# Felis catus DDAH2, DDAH family member 2, ADMA-independent [M3XC02]

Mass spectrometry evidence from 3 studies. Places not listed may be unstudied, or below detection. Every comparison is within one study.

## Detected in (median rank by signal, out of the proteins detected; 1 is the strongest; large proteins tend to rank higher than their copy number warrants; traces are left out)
- connective tissue — rank 170 of 1800 (1 study)
- adipose tissue — rank 170 of 350 (1 study)
- oocytes — rank 1400 of 3200 (1 study)
- renal medulla — rank 1300 of 2400 (1 study)
- skeletal muscle — rank 1400 of 2100 (1 study)
- renal cortex — rank 1800 of 2600 (1 study)